Title: Homo sapiens EPHX4 (Epoxide hydrolase 4)

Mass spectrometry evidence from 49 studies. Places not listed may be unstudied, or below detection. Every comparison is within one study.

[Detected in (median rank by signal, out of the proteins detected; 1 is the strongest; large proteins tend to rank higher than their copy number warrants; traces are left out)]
• hippocampus [rank 2400 of 5300 (1 study)]
• iPSC-derived astrocytes [rank 2600 of 6000 (2 studies, 1700 to 3500)]
• PEO1 cells [rank 2800 of 6300 (1 study)]
• A431 cells [rank 3500 of 8000 (2 studies, 1800 to 5100)]
• Flp-In T-REx 293 cells [rank 3600 of 8300 (1 study)]
• OV231 cells [rank 3400 of 7200 (1 study)]
• entorhinal cortex [rank 2900 of 4800 (1 study)]
• MDA-MB-231-LM2 cells [rank 3100 of 5600 (1 study)]
• blood outgrowth endothelial cells [rank 3900 of 8300 (1 study)]
• OVCAR-3 cells [rank 4000 of 8700 (2 studies, 1500 to 6400)]
• PSN1 cells [rank 4100 of 8900 (1 study)]
• SU.86.86 cells [rank 4000 of 7900 (1 study)]
• LM2 cells [rank 3900 of 7100 (1 study)]
• white matter [rank 4000 of 6900 (1 study)]
• THP-1 macrophages [rank 3600 of 5500 (1 study)]
• lung endothelial cells [rank 4500 of 8500 (1 study)]
• cardiac endothelial cells [rank 4600 of 8400 (1 study)]
• HPAC cells [rank 3900 of 6100 (1 study)]
• glioma stem cells [rank 4200 of 7000 (1 study)]
• MIA PaCa-2 cells [rank 3900 of 6100 (1 study)]
• intestinal organoid monolayers (Homo sapiens with microbial community) [rank 4000 of 6300 (1 study)]
• SaOS-2 cells [rank 4300 of 7000 (1 study)]
• liver sinusoidal endothelial cells [rank 4300 of 6800 (1 study)]
• MDA-MB-231 cells [rank 5100 of 9300 (4 studies, 3500 to 6400)]
• kidney endothelial cells [rank 5000 of 8500 (1 study)]
• LS180 cells [rank 5800 of 11000 (1 study)]
• SK-MEL-147 cells [rank 5000 of 8000 (1 study)]
• KYSE-270 cells [rank 5100 of 8300 (1 study)]
• GP2d cells [rank 4700 of 6700 (1 study)]
• Calu-3 cells (Homo sapiens with Severe acute respiratory syndrome coronavirus 2) [rank 5000 of 7400 (1 study)]
• HEK293 cells [rank 5300 of 8400 (2 studies, 4700 to 5900)]
• prefrontal cortex [rank 5400 of 8500 (1 study)]
• endothelial colony forming cells [rank 5300 of 8300 (1 study)]
• liver endothelial cells [rank 5500 of 8400 (1 study)]
• ARPE-19 cells [rank 5600 of 8300 (1 study)]
• HUVEC [rank 5700 of 8500 (1 study)]
• LPS141 cells [rank 5700 of 8200 (1 study)]
• prostate cancer cells [rank 6500 of 9600 (1 study)]
• 1321N1 cells [rank 7000 of 11000 (1 study)]

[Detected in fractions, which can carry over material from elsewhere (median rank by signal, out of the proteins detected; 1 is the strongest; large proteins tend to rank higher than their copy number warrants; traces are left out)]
• THP-1 macrophages, lipid droplets [rank 140 of 1600 (1 study)]

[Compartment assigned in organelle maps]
• endoplasmic reticulum [Flp-In 293 cells, HEK293 cells]
• endoplasmic reticulum, including peroxisome [HCC827 cells, NCI-H322 cells]

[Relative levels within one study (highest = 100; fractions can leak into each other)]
• ovary cancer cell lines 100, large intestine cancer cell lines 68, skin cancer cell lines 44, upper aerodigestive tract cancer cell lines 36, down to biliary tract cancer cell lines 22
• SUM149PT cells 100, HCC38 cells 73, HCC1143 cells 62, BT-20 cells 54, down to CAL-51 cells 32
• HCC2157 cells 100, MDA-MB-231 cells 59, MDA-MB-468 cells 46, HCC1599 cells 42, down to SUM185PE cells 34
• KARPAS-45 cells 100, DND-41 cells 95, CCRF-HSB-2 cells 71, RPMI-8402 cells 70, down to MOLT-16 cells 3
• SU.86.86 cells 100, KYSE-270 cells 45, COR-L24 cells 5
• A431 cells 100, SK-MEL-147 cells 13, LPS141 cells 9

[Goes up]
• neoplastic parenchyma vs histologically healthy acinar parenchyma [microdissected parenchymal regions of pancreas from pancreatic ductal adenocarcinoma patients]: 1.8× (n=9)
• hypoxia (1% O2, 1 week) vs normoxia (21% O2) [human HEK293 wild-type cells]: 1.7× (n=3)
• replicative senescent vs proliferative [NP-40-insoluble fraction of human IMR90 lung fibroblasts]: 2× (n=4)
• replicative senescent vs proliferative, both ATP-supplemented [NP-40-insoluble fraction of human IMR90 lung fibroblasts]: 1.8× (n=4)
• replicative senescent vs proliferative [NP-40-soluble fraction of human IMR90 lung fibroblasts]: quantified only in Senescent (n=4)
• replicative senescent vs proliferative [total lysate of human IMR90 lung fibroblasts]: 1.7× (n=4)
• replicative senescent vs proliferative cells [human IMR90 lung fibroblasts]: 1.9× (n=4)
• replicative senescence vs proliferative cells [human IMR90 lung fibroblasts]: 2× (n=4)
• replicative senescence vs proliferative [human IMR90 lung fibroblasts]: 1.9× (n=4)
• replicative senescence vs proliferative, both treated with 8 uM Bortezomib for 4 h [human IMR90 lung fibroblasts]: 1.9× (n=4)
• differentiation for 10 days vs undifferentiated, wild type [human SH-SY5Y neuroblastoma cells]: 3.4× (n=3)

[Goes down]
• 5 µM FRB44 vs untreated [patient-derived GNS166 glioma stem cells cultured as adherent neural stem cell cultures]: 1.5× (n=4)
• 5 µM FRB56 vs untreated [patient-derived GNS166 glioma stem cells cultured as adherent neural stem cell cultures]: 1.8× (n=4)
• apical-out suspension culture vs Matrigel culture, both in differentiation medium for 6 days [human jejunal enteroids derived from adult stem cells]: 2.4× (n=4)

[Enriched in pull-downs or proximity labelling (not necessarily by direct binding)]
• wild-type GCase pull-down vs empty vector control [anti-FLAG pull-downs from human Flp-In T-REx HEK293 cells inducibly expressing V5-FLAG-tagged GCase or empty vector]: 6.3× (n=2)
• E326K GCase pull-down vs empty vector control [anti-FLAG pull-downs from human Flp-In T-REx HEK293 cells inducibly expressing V5-FLAG-tagged GCase or empty vector]: 6.3× (n=2)
• L444P GCase pull-down vs empty vector control [anti-FLAG pull-downs from human Flp-In T-REx HEK293 cells inducibly expressing V5-FLAG-tagged GCase or empty vector]: 5.4× (n=2)
• SLC6A8 wild-type pull-down vs GFP alone [Strep-Tactin pull-downs from human HEK293 Jump-In cells expressing Strep-HA tagged bait]: 13× (n=2)
• mEGFP-SEC22B pull-down vs mEGFP alone pull-down [GFP-Trap pull-downs from lentivirally transduced human HUVECs]: quantified only in SEC22B-GFP (n=3)

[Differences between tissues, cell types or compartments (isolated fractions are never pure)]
• blood outgrowth endothelial cells vs umbilical vein endothelial cells, both untreated [Homo sapiens]: 2.6× higher (n=3)
• milk fat globule membrane fraction vs intact milk fat globules [washed milk fat globules from human breast milk]: 4.2× higher (n=12)
• isolated cerebral vessels vs bulk cortical tissue [cortical brain tissue of healthy adult humans]: 6× higher (n=4)

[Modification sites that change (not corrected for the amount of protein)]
• K117 GlyGly(K) remnant of ubiquitin and ISG15 conjugation (Q8IUS5): ISG15 knockdown vs control [lipid droplets isolated from oleic acid-treated, Mycobacterium tuberculosis-infected human THP-1 macrophages]: quantified only in ISG15 knockdown (n=3)